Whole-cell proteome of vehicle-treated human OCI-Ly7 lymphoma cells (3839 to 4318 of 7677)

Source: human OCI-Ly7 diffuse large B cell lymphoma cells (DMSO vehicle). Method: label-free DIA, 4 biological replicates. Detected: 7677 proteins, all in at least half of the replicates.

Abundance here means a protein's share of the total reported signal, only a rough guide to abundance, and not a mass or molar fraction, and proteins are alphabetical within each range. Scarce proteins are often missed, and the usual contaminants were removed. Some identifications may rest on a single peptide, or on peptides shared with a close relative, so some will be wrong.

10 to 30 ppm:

| gene name | protein |
| --- | --- |
| AACS | Acetoacetyl-CoA synthetase |
| AARS2 | Alanine--tRNA ligase, mitochondrial |
| AATF | Protein AATF |
| ABRAXAS2 | BRISC complex subunit Abraxas 2 |
| ACAD8 | Isobutyryl-CoA dehydrogenase, mitochondrial |
| ACBD6 | Acyl-CoA-binding domain-containing protein 6 |
| ACTR5 | Actin-related protein 5 |
| ADGRE5 | Adhesion G protein-coupled receptor E5 |
| AEBP2 | Zinc finger protein AEBP2 |
| AGPS | Alkyldihydroxyacetonephosphate synthase, peroxisomal |
| AKT2/AKT1 | RAC-beta serine/threonine-protein kinase |
| ALDH4A1 | Delta-1-pyrroline-5-carboxylate dehydrogenase, mitochondrial |
| ALG1 | Chitobiosyldiphosphodolichol beta-mannosyltransferase |
| ALKBH7 | Alpha-ketoglutarate-dependent dioxygenase alkB homolog 7, mitochondrial |
| ALOX5 | Polyunsaturated fatty acid 5-lipoxygenase |
| AMPD2 | AMP deaminase 2 |
| AMZ2 | Archaemetzincin-2 |
| ANKFY1 | Rabankyrin-5 |
| ANKMY2 | Ankyrin repeat and MYND domain-containing protein 2 |
| ANKRD40 | Ankyrin repeat domain-containing protein 40 |
| ANLN | Anillin |
| AP4M1 | AP-4 complex subunit mu-1 |
| APTX | Aprataxin |
| ARAF/BRAF | Serine/threonine-protein kinase A-Raf |
| ARHGAP9 | Rho GTPase-activating protein 9 |
| ARID4A | AT-rich interactive domain-containing protein 4A |
| ARK2N | Protein ARK2N |
| ARL8A | ADP-ribosylation factor-like protein 8A |
| ARRB2 | Beta-arrestin-2 |
| ASDURF | ASNSD1 upstream open reading frame protein |
| ATG101 | Autophagy-related protein 101 |
| ATG4B | Cysteine protease ATG4B |
| ATG7 | Ubiquitin-like modifier-activating enzyme ATG7 |
| ATM | Serine-protein kinase ATM |
| ATP6V0A1 | V-type proton ATPase 116 kDa subunit a 1 |
| ATXN3 | Ataxin-3 |
| B3GAT3 | Galactosylgalactosylxylosylprotein 3-beta-glucuronosyltransferase 3 |
| BACH2 | Transcription regulator protein BACH2 |
| BAD | Bcl2-associated agonist of cell death |
| BAG4 | BAG family molecular chaperone regulator 4 |
| BAZ2A | Bromodomain adjacent to zinc finger domain protein 2A |
| BCL10 | B-cell lymphoma/leukemia 10 |
| BCL11A | BCL11 transcription factor A |
| BCR/ABR | Breakpoint cluster region protein |
| BDH1 | D-beta-hydroxybutyrate dehydrogenase, mitochondrial |
| BLK | Tyrosine-protein kinase Blk |
| BMP3 | Bone morphogenetic protein 3 |
| BOLA3 | BolA-like protein 3 |
| BORCS5 | BLOC-1-related complex subunit 5 |
| BRAP | BRCA1-associated protein |
| BRD8 | Bromodomain-containing protein 8 |
| BSPRY | B box and SPRY domain-containing protein |
| BTBD2/BTBD1 | BTB/POZ domain-containing protein 2 |
| CABIN1 | Calcineurin-binding protein cabin-1 |
| CACNA1E | Voltage-dependent R-type calcium channel subunit alpha-1E |
| CALCOCO1 | Calcium-binding and coiled-coil domain-containing protein 1 |
| CAMK2G/CAMK2B | Calcium/calmodulin-dependent protein kinase type II subunit gamma |
| CAPG | Macrophage-capping protein |
| CARD11 | Caspase recruitment domain-containing protein 11 |
| CARMIL2 | Capping protein, Arp2/3 and myosin-I linker protein 2 |
| CASP8AP2 | CASP8-associated protein 2 |
| CASP9 | Caspase-9 |
| CBL | E3 ubiquitin-protein ligase CBL |
| CBX4 | E3 SUMO-protein ligase CBX4 |
| CC2D1B | Coiled-coil and C2 domain-containing protein 1B |
| CCDC117 | Coiled-coil domain-containing protein 117 |
| CCDC134 | Coiled-coil domain-containing protein 134 |
| CCDC167 | Coiled-coil domain-containing protein 167 |
| CCDC9 | Coiled-coil domain-containing protein 9 |
| CCZ1B/CCZ1 | Vacuolar fusion protein CCZ1 homolog B |
| CD58 | Lymphocyte function-associated antigen 3 |
| CD84 | SLAM family member 5 |
| CDC45 | Cell division control protein 45 homolog |
| CDC6 | Cell division control protein 6 homolog |
| CDK5RAP1 | Mitochondrial tRNA methylthiotransferase CDK5RAP1 |
| CDS2 | Phosphatidate cytidylyltransferase 2 |
| CENPC | Centromere protein C |
| CENPI | Centromere protein I |
| CEPT1 | Choline/ethanolaminephosphotransferase 1 |
| CERT1 | Ceramide transfer protein |
| CHCHD6 | MICOS complex subunit MIC25 |
| CHD1L | Chromodomain-helicase-DNA-binding protein 1-like |
| CHLSN | Protein cholesin |
| CHMP3 | Charged multivesicular body protein 3 |
| CIAO2B | Cytosolic iron-sulfur assembly component 2B |
| CIZ1 | Cip1-interacting zinc finger protein |
| CLCN3 | H(+)/Cl(-) exchange transporter 3 |
| CLIP1 | CAP-Gly domain-containing linker protein 1 |
| CNIH4 | Protein cornichon homolog 4 |
| COA7 | Cytochrome c oxidase assembly factor 7 |
| COG8 | Conserved oligomeric Golgi complex subunit 8 |
| COQ7 | NADPH-dependent 3-demethoxyubiquinone 3-hydroxylase, mitochondrial |
| COX17 | Cytochrome c oxidase copper chaperone |
| CPTP | Ceramide-1-phosphate transfer protein |
| CRADD | Death domain-containing protein CRADD |
| CRIPT | Cysteine-rich PDZ-binding protein |
| CROCC | Rootletin |
| CSNK1G1/CSNK1G2/CSNK1G3 | Casein kinase I isoform gamma-1 |
| CTU2 | Cytoplasmic tRNA 2-thiolation protein 2 |
| CUEDC2 | CUE domain-containing protein 2 |
| CWF19L2 | CWF19-like protein 2 |
| CXorf38 | Uncharacterized protein CXorf38 |
| DCAF1 | DDB1- and CUL4-associated factor 1 |
| DCTN5 | Dynactin subunit 5 |
| DDA1 | DET1- and DDB1-associated protein 1 |
| DDX55 | ATP-dependent RNA helicase DDX55 |
| DEGS1 | Sphingolipid delta(4)-desaturase DES1 |
| DENND4A | C-myc promoter-binding protein |
| DEPDC1B | DEP domain-containing protein 1B |
| DEPTOR | DEP domain-containing mTOR-interacting protein |
| DGLUCY | D-glutamate cyclase, mitochondrial |
| DHRS4 | Dehydrogenase/reductase SDR family member 4 |
| DHX29 | ATP-dependent RNA helicase DHX29 |
| DHX38 | Pre-mRNA-splicing factor ATP-dependent RNA helicase PRP16 |
| DIAPH2 | Protein diaphanous homolog 2 |
| DICER1 | Endoribonuclease Dicer |
| DNAJB6 | DnaJ homolog subfamily B member 6 |
| DNASE2 | Deoxyribonuclease-2-alpha |
| DSN1 | Kinetochore-associated protein DSN1 homolog |
| DTD1 | D-aminoacyl-tRNA deacylase 1 |
| DTNBP1 | Dysbindin |
| DUSP11 | RNA/RNP complex-1-interacting phosphatase |
| DUSP12 | Dual specificity protein phosphatase 12 |
| DVL2/DVL3 | Segment polarity protein dishevelled homolog DVL-2 |
| DYNC1LI2 | Cytoplasmic dynein 1 light intermediate chain 2 |
| DYNLL2 | Dynein light chain 2, cytoplasmic |
| DYNLT3 | Dynein light chain Tctex-type 3 |
| DYRK1A/DYRK1B/DYRK2 | Dual specificity tyrosine-phosphorylation-regulated kinase 1A |
| EAPP | E2F-associated phosphoprotein |
| EFL1 | Elongation factor-like GTPase 1 |
| EHD3 | EH domain-containing protein 3 |
| EIF2AK3 | Eukaryotic translation initiation factor 2-alpha kinase 3 |
| ELMO2 | Engulfment and cell motility protein 2 |
| EMC10 | ER membrane protein complex subunit 10 |
| EPC1 | Enhancer of polycomb homolog 1 |
| ERAP2 | Endoplasmic reticulum aminopeptidase 2 |
| ERCC6 | DNA excision repair protein ERCC-6 |
| ERCC6L | DNA excision repair protein ERCC-6-like |
| ESF1 | ESF1 homolog |
| ESPL1 | Separin |
| ETV6 | Transcription factor ETV6 |
| EXOC1 | Exocyst complex component 1 |
| EXOC7 | Exocyst complex component 7 |
| FAIM | Fas apoptotic inhibitory molecule 1 |
| FAM210A | Protein FAM210A |
| FAR1 | Fatty acyl-CoA reductase 1 |
| FAS | Tumor necrosis factor receptor superfamily member 6 |
| FCHSD2 | F-BAR and double SH3 domains protein 2 |
| FHOD1 | FH1/FH2 domain-containing protein 1 |
| FOXK2 | Forkhead box protein K2 |
| FOXRED1 | FAD-dependent oxidoreductase domain-containing protein 1 |
| FRA10AC1 | Protein FRA10AC1 |
| FUNDC1 | FUN14 domain-containing protein 1 |
| GALM | Galactose mutarotase |
| GALNT1 | Polypeptide N-acetylgalactosaminyltransferase 1 |
| GALNT11 | Polypeptide N-acetylgalactosaminyltransferase 11 |
| GALNT7 | N-acetylgalactosaminyltransferase 7 |
| GATD1 | Glutamine amidotransferase-like class 1 domain-containing protein 1 |
| GBE1 | 1,4-alpha-glucan-branching enzyme |
| GDAP1 | Ganglioside-induced differentiation-associated protein 1 |
| GGA3 | ADP-ribosylation factor-binding protein GGA3 |
| GMIP | GEM-interacting protein |
| GNB1L | Guanine nucleotide-binding protein subunit beta-like protein 1 |
| GNS | N-acetylglucosamine-6-sulfatase |
| GOPC | Golgi-associated PDZ and coiled-coil motif-containing protein |
| GPATCH8 | G patch domain-containing protein 8 |
| GPR107 | Protein GPR107 |
| GPS2 | G protein pathway suppressor 2 |
| GSTZ1 | Maleylacetoacetate isomerase |
| GTF3C6 | General transcription factor 3C polypeptide 6 |
| GTPBP10 | GTP-binding protein 10 |
| GUF1 | Translation factor GUF1, mitochondrial |
| HDAC3 | Histone deacetylase 3 |
| HECTD1 | E3 ubiquitin-protein ligase HECTD1 |
| HEMGN | Hemogen |
| HIF1AN | Hypoxia-inducible factor 1-alpha inhibitor |
| HIKESHI | Protein Hikeshi |
| HLA-DMA | HLA class II histocompatibility antigen, DM alpha chain |
| HLA-DOB | HLA class II histocompatibility antigen, DO beta chain |
| HOOK3 | Protein Hook homolog 3 |
| HS1BP3 | HCLS1-binding protein 3 |
| HSCB | Iron-sulfur cluster co-chaperone protein HscB |
| HSF1/HSF2 | Heat shock factor protein 1 |
| HTT | Huntingtin |
| HVCN1 | Voltage-gated hydrogen channel 1 |
| IFRD2 | Interferon-related developmental regulator 2 |
| IKBKG | NF-kappa-B essential modulator |
| INF2 | Inverted formin-2 |
| INTS10 | Integrator complex subunit 10 |
| ITM2B | Integral membrane protein 2B |
| ITPR3 | Inositol 1,4,5-trisphosphate-gated calcium channel ITPR3 |
| JMJD6 | Bifunctional arginine demethylase and lysyl-hydroxylase JMJD6 |
| KANK1/KANK2 | KN motif and ankyrin repeat domain-containing protein 1 |
| KAT7 | Histone acetyltransferase KAT7 |
| KCTD5 | BTB/POZ domain-containing protein KCTD5 |
| KIFBP | KIF-binding protein |
| KMO | Kynurenine 3-monooxygenase |
| KPNA6 | Importin subunit alpha-7 |
| L2HGDH | L-2-hydroxyglutarate dehydrogenase, mitochondrial |
| LAMTOR2 | Ragulator complex protein LAMTOR2 |
| LDB1 | LIM domain-binding protein 1 |
| LDLR | Low-density lipoprotein receptor |
| LEMD3 | Inner nuclear membrane protein Man1 |
| LETMD1 | LETM1 domain-containing protein 1 |
| LGALS1 | Galectin-1 |
| LHPP | Phospholysine phosphohistidine inorganic pyrophosphate phosphatase |
| LIMS1 | LIM and senescent cell antigen-like-containing domain protein 1 |
| LIN54 | Protein lin-54 homolog |
| LIPE | Hormone-sensitive lipase |
| LPCAT3 | Lysophospholipid acyltransferase 5 |
| LRP10 | Low-density lipoprotein receptor-related protein 10 |
| LRRFIP2 | Leucine-rich repeat flightless-interacting protein 2 |
| LRRK1 | Leucine-rich repeat serine/threonine-protein kinase 1 |
| LYRM4 | LYR motif-containing protein 4 |
| MAK16 | Protein MAK16 homolog |
| MALSU1 | Mitochondrial assembly of ribosomal large subunit protein 1 |
| MAN1B1 | Endoplasmic reticulum mannosyl-oligosaccharide 1,2-alpha-mannosidase |
| MAN2A1 | Alpha-mannosidase 2 |
| MAPKAPK2/MAPKAPK3 | MAP kinase-activated protein kinase 2 |
| MASTL | Serine/threonine-protein kinase greatwall |
| MEAF6 | Chromatin modification-related protein MEAF6 |
| MED12 | Mediator of RNA polymerase II transcription subunit 12 |
| MED14 | Mediator of RNA polymerase II transcription subunit 14 |
| MED26 | Mediator of RNA polymerase II transcription subunit 26 |
| MED8 | Mediator of RNA polymerase II transcription subunit 8 |
| MEN1 | Menin |
| METTL14 | N(6)-adenosine-methyltransferase non-catalytic subunit METTL14 |
| Mgu | Uroporphyrinogen-III synthase |
| MIA3 | Transport and Golgi organization protein 1 homolog |
| MIER3 | Mesoderm induction early response protein 3 |
| MIF4GD | MIF4G domain-containing protein |
| MIPEP | Mitochondrial intermediate peptidase |
| MLF2 | Myeloid leukemia factor 2 |
| MNAT1 | CDK-activating kinase assembly factor MAT1 |
| MON1B | Vacuolar fusion protein MON1 homolog B |
| MORC3 | MORC family CW-type zinc finger protein 3 |
| MPG | DNA-3-methyladenine glycosylase |
| MRFAP1 | MORF4 family-associated protein 1 |
| MRPL30 | Large ribosomal subunit protein uL30m |
| MRPL33 | Large ribosomal subunit protein bL33m |
| MRPS10 | Small ribosomal subunit protein uS10m |
| MT-CO1 | Cytochrome c oxidase subunit 1 |
| MT-ND1 | NADH-ubiquinone oxidoreductase chain 1 |
| MT-ND5 | NADH-ubiquinone oxidoreductase chain 5 |
| MTG1 | Mitochondrial ribosome-associated GTPase 1 |
| MTHFSD | Methenyltetrahydrofolate synthase domain-containing protein |
| MTIF2 | Translation initiation factor IF-2, mitochondrial |
| MTO1 | 5-taurinomethyluridine-[tRNA] synthase subunit MTO1, mitochondrial |
| MTRES1 | Mitochondrial transcription rescue factor 1 |
| MTX3 | Metaxin-3 |
| MVP | Major vault protein |
| MYCBP | c-Myc-binding protein |
| NAA20 | N-alpha-acetyltransferase 20 |
| NBAS | NBAS subunit of NRZ tethering complex |
| NCOR1 | Nuclear receptor corepressor 1 |
| NDUFAF7 | Protein arginine methyltransferase NDUFAF7, mitochondrial |
| NDUFS4 | NADH dehydrogenase [ubiquinone] iron-sulfur protein 4, mitochondrial |
| NEK1 | Serine/threonine-protein kinase Nek1 |
| NELFE | Negative elongation factor E |
| NEURL4 | Neuralized-like protein 4 |
| NFAT5 | Nuclear factor of activated T-cells 5 |
| NFU1 | NFU1 iron-sulfur cluster scaffold homolog, mitochondrial |
| NFYA | Nuclear transcription factor Y subunit alpha |
| NKTR | NK-tumor recognition protein |
| NMRAL1 | NmrA-like family domain-containing protein 1 |
| NOCT | Nocturnin |
| NOMO3/NOMO2 | BOS complex subunit NOMO3 |
| NOP9 | Nucleolar protein 9 |
| NOPCHAP1 | NOP protein chaperone 1 |
| NPIPB5/NPIPB3 | Nuclear pore complex-interacting protein family member B5 |
| NR3C1 | Glucocorticoid receptor |
| NSL1 | Kinetochore-associated protein NSL1 homolog |
| NSMCE4A | Non-structural maintenance of chromosomes element 4 homolog A |
| NUBP2 | Cytosolic Fe-S cluster assembly factor NUBP2 |
| NUMB | Protein numb homolog |
| NUP42 | Nucleoporin NUP42 |
| OIP5 | Protein Mis18-beta |
| ORC2 | Origin recognition complex subunit 2 |
| OSBPL3 | Oxysterol-binding protein-related protein 3 |
| OTUD4 | OTU domain-containing protein 4 |
| PAIP1 | Polyadenylate-binding protein-interacting protein 1 |
| PAN2 | PAN2-PAN3 deadenylation complex catalytic subunit PAN2 |
| PAPOLA | Poly(A) polymerase alpha |
| PARL | Presenilin-associated rhomboid-like protein, mitochondrial |
| PAXIP1 | PAX-interacting protein 1 |
| PBXIP1 | Pre-B-cell leukemia transcription factor-interacting protein 1 |
| PCGF6 | Polycomb group RING finger protein 6 |
| PCNT | Pericentrin |
| PCYOX1L | Prenylcysteine oxidase 1-like |
| PDE6D | Retinal rod rhodopsin-sensitive cGMP 3',5'-cyclic phosphodiesterase subunit delta |
| PDLIM5 | PDZ and LIM domain protein 5 |
| PEA15 | Astrocytic phosphoprotein PEA-15 |
| PELI1 | E3 ubiquitin-protein ligase pellino homolog 1 |
| PEX19 | Peroxisomal biogenesis factor 19 |
| PEX3 | Peroxisomal biogenesis factor 3 |
| PFDN4 | Prefoldin subunit 4 |
| PFDN6 | Prefoldin subunit 6 |
| PGGT1B | Geranylgeranyl transferase type-1 subunit beta |
| PHC3 | Polyhomeotic-like protein 3 |
| PHF14 | PHD finger protein 14 |
| PI4K2A | Phosphatidylinositol 4-kinase type 2-alpha |
| PI4KB | Phosphatidylinositol 4-kinase beta |
| PIAS4 | E3 SUMO-protein ligase PIAS4 |
| PIK3R1/PIK3R3 | Phosphatidylinositol 3-kinase regulatory subunit alpha |
| PIK3R3 | Phosphatidylinositol 3-kinase regulatory subunit gamma |
| PIP4K2A | Phosphatidylinositol 5-phosphate 4-kinase type-2 alpha |
| PIP5K1A | Phosphatidylinositol 4-phosphate 5-kinase type-1 alpha |
| POC1A | POC1 centriolar protein homolog A |
| POLB | DNA polymerase beta |
| POLR2G | DNA-directed RNA polymerase II subunit RPB7 |
| POLR3A | DNA-directed RNA polymerase III subunit RPC1 |
| POLR3D | DNA-directed RNA polymerase III subunit RPC4 |
| POMP | Proteasome maturation protein |
| PPIG | Peptidyl-prolyl cis-trans isomerase G |
| PPM1L | Protein phosphatase 1L |
| PPOX | Protoporphyrinogen oxidase |
| PPP2R5E | Serine/threonine-protein phosphatase 2A 56 kDa regulatory subunit epsilon isoform |
| PPP4R1 | Serine/threonine-protein phosphatase 4 regulatory subunit 1 |
| PPP4R3B | Serine/threonine-protein phosphatase 4 regulatory subunit 3B |
| PRKD2 | Serine/threonine-protein kinase D2 |
| PRKD3 | Serine/threonine-protein kinase D3 |
| PRMT6 | Protein arginine N-methyltransferase 6 |
| PRPF39 | Pre-mRNA-processing factor 39 |
| PRR12 | Proline-rich protein 12 |
| PTRHD1 | Putative peptidyl-tRNA hydrolase PTRHD1 |
| PUM2 | Pumilio homolog 2 |
| PUS1 | Pseudouridylate synthase 1 homolog |
| PUS7L | Pseudouridylate synthase PUS7L |
| PYCARD | Apoptosis-associated speck-like protein containing a CARD |
| PYGB | Glycogen phosphorylase, brain form |
| QRSL1 | Glutamyl-tRNA(Gln) amidotransferase subunit A, mitochondrial |
| RAB22A | Ras-related protein Rab-22A |
| RAB33A/RAB33B | Ras-related protein Rab-33A |
| RAB43 | Ras-related protein Rab-43 |
| RAB9A/RAB9B | Ras-related protein Rab-9A |
| RABGGTA | Geranylgeranyl transferase type-2 subunit alpha |
| RABGGTB | Geranylgeranyl transferase type-2 subunit beta |
| RABIF | Guanine nucleotide exchange factor MSS4 |
| RAD1 | Cell cycle checkpoint protein RAD1 |
| RASSF6 | Ras association domain-containing protein 6 |
| RBBP8 | DNA endonuclease RBBP8 |
| RBM19 | Probable RNA-binding protein 19 |
| RBMS1/RBMS2 | RNA-binding motif, single-stranded-interacting protein 1 |
| RFX1 | MHC class II regulatory factor RFX1 |
| RGS14 | Regulator of G-protein signaling 14 |
| RGS3 | Regulator of G-protein signaling 3 |
| RIOK3 | Serine/threonine-protein kinase RIO3 |
| RIOX1 | Ribosomal oxygenase 1 |
| RLIG1 | RNA ligase 1 |
| RNASEH1 | Ribonuclease H1 |
| RNASEL | 2-5A-dependent ribonuclease |
| RNF14 | E3 ubiquitin-protein ligase RNF14 |
| RNF144B | E3 ubiquitin-protein ligase RNF144B |
| RNF25 | E3 ubiquitin-protein ligase RNF25 |
| RPAP1 | RNA polymerase II-associated protein 1 |
| RPL26L1 | Ribosomal protein uL24-like |
| RPP38 | Ribonuclease P protein subunit p38 |
| RPP40 | Ribonuclease P protein subunit p40 |
| RPS6KB1 | Ribosomal protein S6 kinase beta-1 |
| RRP36/ING2 | Ribosomal RNA processing protein 36 homolog |
| RSBN1 | Lysine-specific demethylase 9 |
| RSL24D1 | Probable ribosome biogenesis protein RLP24 |
| SARS2 | Serine--tRNA ligase, mitochondrial |
| SBNO1/SBNO2 | Protein strawberry notch homolog 1 |
| SC5D | Lathosterol oxidase |
| SCYL2 | SCY1-like protein 2 |
| SDHC | Succinate dehydrogenase cytochrome b560 subunit, mitochondrial |
| SEC14L1 | SEC14-like protein 1 |
| SEC16A | Protein transport protein Sec16A |
| SELENOK | Selenoprotein K |
| SELENOS | Selenoprotein S |
| SELENOT | Thioredoxin reductase-like selenoprotein T |
| SENP1 | Sentrin-specific protease 1 |
| SETX | Probable helicase senataxin |
| SFXN2 | Sideroflexin-2 |
| SGO2 | Shugoshin 2 |
| SH2D3C | SH2 domain-containing protein 3C |
| SIRT5 | NAD-dependent protein deacylase sirtuin-5, mitochondrial |
| SIRT6 | NAD-dependent protein deacylase sirtuin-6 |
| SLC15A4 | Solute carrier family 15 member 4 |
| SLC25A15 | Mitochondrial ornithine transporter 1 |
| SLC25A25/SLC25A23 | Mitochondrial adenyl nucleotide antiporter SLC25A25 |
| SLC25A32 | Solute carrier family 25 member 32 |
| SLC30A7 | Zinc transporter 7 |
| SLC33A1 | Acetyl-coenzyme A transporter 1 |
| SLC39A8 | Metal cation symporter ZIP8 |
| SLC43A2 | Large neutral amino acids transporter small subunit 4 |
| SMG7 | Nonsense-mediated mRNA decay factor SMG7 |
| SNRNP27 | U4/U6.U5 small nuclear ribonucleoprotein 27 kDa protein |
| SNX17 | Sorting nexin-17 |
| SOAT1 | Sterol O-acyltransferase 1 |
| SPATS2 | Spermatogenesis-associated serine-rich protein 2 |
| SPDL1 | Protein Spindly |
| SPOUT1 | 28S rRNA (uridine-N(3))-methyltransferase |
| SRA1 | Steroid receptor RNA activator 1 |
| SRBD1 | S1 RNA-binding domain-containing protein 1 |
| SRXN1 | Sulfiredoxin-1 |
| STRIP1 | Striatin-interacting protein 1 |
| STX17 | Syntaxin-17 |
| STXBP3 | Syntaxin-binding protein 3 |
| SUN1 | SUN domain-containing protein 1 |
| SURF1 | Surfeit locus protein 1 |
| SZRD1 | SUZ RNA-binding domain-containing |
| TADA3 | Transcriptional adapter 3 |
| TAF10 | Transcription initiation factor TFIID subunit 10 |
| TAF5 | Transcription initiation factor TFIID subunit 5 |
| TAF6 | Transcription initiation factor TFIID subunit 6 |
| TAF7 | Transcription initiation factor TFIID subunit 7 |
| TANGO6 | Transport and Golgi organization protein 6 homolog |
| TBC1D10B | TBC1 domain family member 10B |
| TCEANC2 | Transcription elongation factor A N-terminal and central domain-containing protein 2 |
| TFEB/TFE3/MITF | Transcription factor EB |
| TGS1 | Trimethylguanosine synthase |
| TIFA | TRAF-interacting protein with FHA domain-containing protein A |
| TLE3 | Transducin-like enhancer protein 3 |
| TLK2 | Serine/threonine-protein kinase tousled-like 2 |
| TM9SF3 | Transmembrane 9 superfamily member 3 |
| TMEM102 | Transmembrane protein 102 |
| TMEM14C | Transmembrane protein 14C |
| TMEM185B/TMEM185A | Transmembrane protein 185B |
| TMEM38B | Trimeric intracellular cation channel type B |
| TNFAIP3 | Tumor necrosis factor alpha-induced protein 3 |
| TNFRSF10A | Tumor necrosis factor receptor superfamily member 10A |
| TNIP1 | TNFAIP3-interacting protein 1 |
| TOM1 | Target of Myb1 membrane trafficking protein |
| TRAPPC11 | Trafficking protein particle complex subunit 11 |
| TRAPPC13 | Trafficking protein particle complex subunit 13 |
| TRAPPC6B | Trafficking protein particle complex subunit 6B |
| TRAPPC8 | Trafficking protein particle complex subunit 8 |
| TRIM26 | Tripartite motif-containing protein 26 |
| TRIM33 | E3 ubiquitin-protein ligase TRIM33 |
| TRIM38 | E3 ubiquitin-protein ligase TRIM38 |
| TRIM56 | E3 ubiquitin-protein ligase TRIM56 |
| TRIM59 | Tripartite motif-containing protein 59 |
| TRIM65 | E3 ubiquitin-protein ligase TRIM65 |
| TRIP12 | E3 ubiquitin-protein ligase TRIP12 |
| TRMT5 | tRNA (guanine(37)-N(1))-methyltransferase |
| TSG101 | Tumor susceptibility gene 101 protein |
| TSSC4 | U5 small nuclear ribonucleoprotein TSSC4 |
| TTI2 | TELO2-interacting protein 2 |
| TTK | Dual specificity protein kinase TTK |
| TUBGCP3 | Gamma-tubulin complex component 3 |
| TXNL4B | Thioredoxin-like protein 4B |
| TYW1 | S-adenosyl-L-methionine-dependent tRNA 4-demethylwyosine synthase TYW1 |
| UBASH3B | Ubiquitin-associated and SH3 domain-containing protein B |
| UBIAD1 | UbiA prenyltransferase domain-containing protein 1 |
| UBL7 | Ubiquitin-like protein 7 |
| UBXN4 | UBX domain-containing protein 4 |
| UPF3B | Regulator of nonsense transcripts 3B |
| UQCC2 | Ubiquinol-cytochrome c reductase complex assembly factor 2 |
| USP19 | Ubiquitin carboxyl-terminal hydrolase 19 |
| USP3 | Ubiquitin carboxyl-terminal hydrolase 3 |
| USP33 | Ubiquitin carboxyl-terminal hydrolase 33 |
| USP4 | Ubiquitin carboxyl-terminal hydrolase 4 |
| VAC14 | Protein VAC14 homolog |
| VCPIP1 | Deubiquitinating protein VCPIP1 |
| VMA12 | Vacuolar ATPase assembly protein VMA12 |
| VMA21 | Vacuolar ATPase assembly integral membrane protein VMA21 |
| VPS52 | Vacuolar protein sorting-associated protein 52 homolog |
| VRK3 | Serine/threonine-protein kinase VRK3 |
| VTI1A | Vesicle transport through interaction with t-SNAREs homolog 1A |
| WDR41 | WD repeat-containing protein 41 |
| WDR6 | tRNA (34-2'-O)-methyltransferase regulator WDR6 |
| WDR89 | WD repeat-containing protein 89 |
| WRN | Bifunctional 3'-5' exonuclease/ATP-dependent helicase WRN |
| WWP2 | NEDD4-like E3 ubiquitin-protein ligase WWP2 |
| XRN1 | 5'-3' exoribonuclease 1 |
| YIPF3 | Protein YIPF3 |
| YIPF4 | Protein YIPF4 |
| ZBED1 | E3 SUMO-protein ligase ZBED1 |
| ZCCHC3 | Zinc finger CCHC domain-containing protein 3 |
| ZCRB1 | Zinc finger CCHC-type and RNA-binding motif-containing protein 1 |
| ZFPL1 | Zinc finger protein-like 1 |
| ZNF185 | Zinc finger protein 185 |
| ZNF225/ZNF74 | Zinc finger protein 225 |
| ZNF330 | Zinc finger protein 330 |
| ZNF430/ZNF100/ZNF117 | Zinc finger protein 430 |
| ZNF593 | Zinc finger protein 593 |
| ZNF845/ZNF816/ZNF813 | Zinc finger protein 845 |
| ZSCAN25 | Zinc finger and SCAN domain-containing protein 25 |